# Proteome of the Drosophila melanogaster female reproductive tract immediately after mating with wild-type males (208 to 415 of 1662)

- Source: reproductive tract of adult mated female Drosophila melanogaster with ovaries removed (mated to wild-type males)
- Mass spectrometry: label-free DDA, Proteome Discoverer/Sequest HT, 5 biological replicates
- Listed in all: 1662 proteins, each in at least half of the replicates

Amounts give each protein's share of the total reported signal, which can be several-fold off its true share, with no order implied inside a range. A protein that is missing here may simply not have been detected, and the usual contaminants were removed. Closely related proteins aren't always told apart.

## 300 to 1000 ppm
- 14-3-3epsilon – 14-3-3 protein epsilon
- Acaa – HL08109p
- ACC – Acetyl-CoA carboxylase
- Acp – GH10507p
- Acp29AB – Accessory gland protein Acp29AB
- Acp63F – Accessory gland protein 63F, isoform B
- Acsl – Acyl-CoA synthetase long-chain, isoform C
- Ank – Ankyrin, isoform B
- anon-WO0140519.53 – FI21268p1
- apolpp – Apolipophorins
- aralar1 – Aralar1, isoform F
- aspr – Asperous, isoform A
- ATPCL – ATP-citrate synthase
- awd – Nucleoside diphosphate kinase
- betaTub97EF – Tubulin beta chain
- Bsg – Basigin, isoform A
- bt – Bent, isoform F
- Cam – Calmodulin
- CG10527 – Farnesoic acid O-methyl transferase domain-containing protein
- CG10625 – Farmer, isoform H
- CG10749 – Malate dehydrogenase
- CG11112 – Uncharacterized protein
- CG11598 – Lipase
- CG12140 – Electron transfer flavoprotein-ubiquinone oxidoreductase
- CG13639 – Uncharacterized protein
- CG14740 – Citrate synthase
- CG15117 – Beta-glucuronidase
- CG15293 – Uncharacterized protein, isoform A
- CG15635 – Basic proline-rich protein-like
- CG1701 – Uncharacterized protein, isoform B
- CG17377 – Uncharacterized protein, isoform D
- CG17450 – Uncharacterized protein, isoform B
- CG1970 – Complex I-49kD
- CG30069 – SAXO downstream of blistered
- CG31419 – Secreted protein
- CG3321 – ATP synthase subunit e, mitochondrial
- CG33303 – Dolichyl-diphosphooligosaccharide--protein glycosyltransferase subunit 1
- CG3560 – Cytochrome b-c1 complex subunit 7
- CG3683 – NADH dehydrogenase [ubiquinone] 1 alpha subcomplex subunit 8
- CG4095 – Fumarate hydratase
- CG43319 – Seminal fluid protein
- CG44088 – Uncharacterized protein
- CG4769 – Cytochrome c1, isoform A
- CG6071 – Aminopeptidase
- CG6455 – MICOS complex subunit MIC60
- CG7024 – Pyruvate dehydrogenase E1 component subunit alpha
- CG7300 – Uncharacterized protein, isoform B
- CG7712 – Complex I-B14
- CG8547 – Uncharacterized protein, isoform C
- CG8680 – NADH dehydrogenase [ubiquinone] iron-sulfur protein 6, mitochondrial
- CG9010 – Glyceraldehyde-3-phosphate dehydrogenase
- CG9029 – Uncharacterized protein, isoform A
- CG9314 – CG9314 protein
- CG9338 – UPAR/Ly6 domain-containing protein CG9338
- Chc – Clathrin heavy chain
- Cpr – NADPH--cytochrome P450 reductase
- Cpr49Ab – Cuticular protein 49Ab
- Cpr57A – Cuticular protein 57A, isoform A
- Cpr62Bc – Cuticular protein 62Bc, isoform A
- Cpr64Ac – Cuticular protein 64Ac
- Cs1 – Probable citrate synthase, mitochondrial
- Dmel\CG10469 – IP09309p
- Dmel\CG12828 – MIP11594p
- Dmel\CG2127 – AT21693p
- Dmel\CG2233 – GH20802p
- Dmel\CG34327 – FI17379p1
- Dmel\CG4691 – GH20441p
- Dmel\CG5023 – GH21596p
- Dmel\CG6055 – RE43931p
- Dmel\CG8888 – GH26015p
- dp – Dumpy, isoform O
- Drs – Drosomycin
- EbpIII – Ejaculatory bulb-specific protein 3
- Ef1beta – Eukaryotic translation elongation factor 1 beta, isoform C
- eIF4A – Eukaryotic initiation factor 4A
- fon – Fondue, isoform B
- Gdh – Glutamate dehydrogenase, mitochondrial
- Gel – Gelsolin
- Ggt-1 – Gamma-glutamyl transpeptidase, isoform A
- Got2 – Aspartate aminotransferase
- Gs2 – Glutamine synthetase
- Hsp83 – Heat shock protein 83
- Idh – Isocitrate dehydrogenase
- Idh3b – Isocitric dehydrogenase subunit beta
- Jafrac1 – Thioredoxin peroxidase 1, isoform C
- kst – Karst, isoform E
- l(1)G0334 – Pyruvate dehydrogenase E1 component subunit alpha
- l(2)03709 – Prohibitin
- l(2)06225 – ATP synthase subunit
- l(2)35Di – Complex I-B17
- l(2)37Cc – Prohibitin
- l(2)efl – Protein lethal(2)essential for life
- l(3)neo18 – Complex I-SGDH
- Lam – Lamin Dm0
- LamC – Lamin-C
- Ldsdh1 – Short-chain dehydrogenase/reductase 3
- levy – Levy, isoform A
- LysB – Lysozyme B
- Mcad – Medium-chain specific acyl-CoA dehydrogenase, mitochondrial
- Mdh1 – Malate dehydrogenase
- Mdh2 – Malate dehydrogenase
- Met75Cb – MET75Ca protein
- Mf – Mf5 protein
- Moe – Moesin/ezrin/radixin homolog 1
- Mpcp1 – Phosphate carrier protein, mitochondrial
- mys – Integrin beta
- ND-30 – NADH dehydrogenase [ubiquinone] iron-sulfur protein 3, mitochondrial
- ND-42 – NADH dehydrogenase [ubiquinone] 1 alpha subcomplex subunit 10, mitochondrial
- NEST:bs17h08 – AT18705p
- Nplp2 – Neuropeptide-like 2, isoform C
- nrv1 – FI04125p
- nrv2 – IP16413p
- P5CDh1 – Multifunctional fusion protein
- pAbp – Polyadenylate-binding protein
- Pdsw – NADH dehydrogenase [ubiquinone] 1 beta subcomplex subunit 10
- PPO2 – Phenoloxidase 2
- Rack1 – Small ribosomal subunit protein RACK1
- RFeSP – Cytochrome b-c1 complex subunit Rieske, mitochondrial
- Rho1 – Ras-like GTP-binding protein Rho1
- RpL10 – Ribosomal protein L10, isoform E
- RpL10Ab – Large ribosomal subunit protein uL1
- RpL11 – Large ribosomal subunit protein uL5
- RpL13 – Large ribosomal subunit protein eL13
- RpL14 – Large ribosomal subunit protein eL14
- RpL18 – Large ribosomal subunit protein eL18
- RpL18A – Large ribosomal subunit protein eL20
- RpL19 – Large ribosomal subunit protein eL19
- RpL21 – 60S ribosomal protein L21
- RpL22 – Large ribosomal subunit protein eL22
- RpL23 – Large ribosomal subunit protein uL14
- RpL23A – FI01658p
- RpL27 – 60S ribosomal protein L27
- RpL27A – 60S ribosomal protein L27a
- RpL3 – Large ribosomal subunit protein uL3
- RpL30 – 60S ribosomal protein L30
- RpL5 – Large ribosomal subunit protein uL18
- RpL6 – 60S ribosomal protein L6
- RpL7 – Ribosomal protein L7, isoform B
- RpL7A – 60S ribosomal protein L7a
- RpL8 – Large ribosomal subunit protein uL2
- RpLP1 – Large ribosomal subunit protein P1
- RpS11 – Small ribosomal subunit protein uS17
- RpS14b – Small ribosomal subunit protein uS11B
- RpS16 – Small ribosomal subunit protein uS9
- RpS17 – Small ribosomal subunit protein eS17
- RpS18 – Small ribosomal subunit protein uS13
- RpS19a – Small ribosomal subunit protein eS19A
- RpS2 – 40S ribosomal protein S2
- RpS27 – 40S ribosomal protein S27
- RpS4 – Small ribosomal subunit protein eS4
- RpS6 – Small ribosomal subunit protein eS6
- RpS8 – 40S ribosomal protein S8
- RpS9 – 40S ribosomal protein S9
- scaf – Inactive serine protease scarface
- Scsalpha1 – Succinate--CoA ligase [ADP/GDP-forming] subunit alpha, mitochondrial
- SdhB – Succinate dehydrogenase [ubiquinone] iron-sulfur subunit, mitochondrial
- sea – Citrate transport protein
- Send1 – trypsin
- Sfp24Ba – GEO10356p1
- Sfp24F – Seminal fluid protein 24F
- Sfp26Ac – MIP07141p
- Sfp51E – Seminal fluid protein 51E
- Sfp53D – GEO11767p1
- Sfp65A – RT03039p
- Sfp77F – GEO11793p1
- SPH195 – Peptidase S1 domain-containing protein
- Spn42Dd – Serine protease inhibitor 42Dd
- Spn75F – Male accessory gland protein
- ssp7 – GEO09608p1
- sta – Small ribosomal subunit protein uS2
- Swim – RE01730p
- TER94 – Vesicle-fusing ATPase
- Tig – Tiggrin
- tmn – RE20510p
- Tpi – Triosephosphate isomerase
- TpnC25D – Troponin C at 25D, isoform B
- TpnC47D – GEO11920p1
- Trx2 – Thioredoxin-2
- tsr – Cofilin/actin-depolymerizing factor homolog
- UGP – UTP--glucose-1-phosphate uridylyltransferase
- Unc-115a – Uncoordinated 115a, isoform G
- UQCR-6.4 – GEO11443p1
- Vajk2 – RH04334p
- Vha36-1 – V-type proton ATPase subunit D 1
- Vha44 – V-type proton ATPase subunit C
- VhaAC39-1 – V-type proton ATPase subunit d 1
- VhaSFD – V-type proton ATPase subunit H
- Yp2 – Yolk protein 2, isoform B
- Zasp66 – Z band alternatively spliced PDZ-motif protein 66, isoform B

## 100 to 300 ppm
- Actn – Alpha actinin, isoform G
- CG32445 – Aldose 1-epimerase
- CG34002 – SCP domain-containing protein
- CG5703 – NADH dehydrogenase (Ubiquinone) 24 kDa subunit, isoform A
- CG7461 – Very long-chain specific acyl-CoA dehydrogenase, mitochondrial
- CG9140 – NADH dehydrogenase [ubiquinone] flavoprotein 1, mitochondrial
- Cisd – CDGSH iron-sulfur domain protein
- Cyt-b5-r – Cytochrome b5-related protein
- Gbeta13F – G protein beta-subunit 13F, isoform C
- Megalin – Megalin, isoform A
- Men – Malic enzyme
- mt:CoII – Cytochrome c oxidase subunit 2
- RpS10b – Small ribosomal subunit protein eS10B
- Sfp23F – Seminal fluid protein 23F
- Sfp24Bc – Seminal fluid protein 24Bc
- Sfp24C1 – Seminal fluid protein 24C1
- shot – Short stop, isoform H
- trol – Terribly reduced optic lobes, isoform AL
- Vha14-1 – V-type proton ATPase subunit F 1